== Homo sapiens Zinc finger translocation-associated protein (ZFTA) ==

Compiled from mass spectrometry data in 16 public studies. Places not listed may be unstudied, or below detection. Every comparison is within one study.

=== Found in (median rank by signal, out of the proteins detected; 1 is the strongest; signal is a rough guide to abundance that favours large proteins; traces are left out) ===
• iPSC-derived dopaminergic neurons  #4600 of 8800 (1 study)
• iPSC-derived neural cells  #4700 of 8300 (1 study)
• SH-SY5Y cells  #4700 of 8200 (2 studies, 3600 to 5800)
• D283 Med cells  #5400 of 9600 (1 study)

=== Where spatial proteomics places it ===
• nucleus  iNeurons

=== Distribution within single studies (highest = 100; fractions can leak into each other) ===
• REH cells 100, COG-LL-402h cells 96, Jurkat cells 94, RCH-ACV cells 79, down to CCRF-SB cells 32

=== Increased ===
• 10-week cortical organoids differentiated from human induced pluripotent stem cells vs human induced pluripotent stem cells (UCLiOO017-A-1 line) | cortical organoids (IDMA medium) vs undifferentiated iPSCs | quantified only in IDMA organoid (n=3)
• human neural stem cells differentiated in culture for 14 days vs human neural stem cells in culture | 14 days of differentiation (PBS) vs undifferentiated | 1.8x (n=3)
• H9 human embryonic stem cells differentiating into induced neurons by NGN2 induction | day 1 vs day 0 of neuronal differentiation | 1.3x (n=2)
• H9 human embryonic stem cells differentiating into induced neurons by NGN2 induction | day 2 vs day 0 of neuronal differentiation | 1.9x (n=2)
• H9 human embryonic stem cells differentiating into induced neurons by NGN2 induction | day 4 vs day 0 of neuronal differentiation | 2.8x (n=2)
• H9 human embryonic stem cells differentiating into induced neurons by NGN2 induction | day 6 vs day 0 of neuronal differentiation | 4.7x (n=2); this study has 3 more such comparisons
• human iPSC-derived cells carrying doxycycline-inducible NGN2, cultured feeder-free | day 7 of neuronal induction vs undifferentiated iPSCs | quantified only in Day 7 neurons (n=3)
• human iPSC-derived cells carrying doxycycline-inducible NGN2, cultured feeder-free | day 14 of neuronal induction vs undifferentiated iPSCs | quantified only in Day 14 neurons (n=3)
• human KOLF2.1J iPSCs differentiated into neurons in culture | day 3 of neuronal differentiation vs undifferentiated iPSCs | 6.9x (n=5)
• human KOLF2.1J iPSCs differentiated into neurons in culture | day 7 of neuronal differentiation vs undifferentiated iPSCs | 9.3x (n=5)
• human KOLF2.1J iPSCs differentiated into neurons in culture | day 10 of neuronal differentiation vs undifferentiated iPSCs | 4.7x (n=5)
• human iPSC-derived (KOLF2.1J) neurons differentiated for 21 days | HSV-1 (MOI 1, 5 days) vs mock infection | 1.5x (n=3)
• intact dorsal forebrain-enriched telencephalic organoids grown from human H9 embryonic stem cells | day 60 vs day 40 | 1.4x (n=3)

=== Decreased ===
• human NCI-H929 multiple myeloma cells | KANSL2 overexpression vs empty-vector control | 1.4x (n=4)

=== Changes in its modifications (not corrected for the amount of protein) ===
• Y589 and/or Y593 phosphorylation (C9JLR9): human RPE1 epithelial cells | DYRK1B-SFB overexpression (doxycycline, 36 h) vs DYRK1B control line | 2.3x higher (n=2)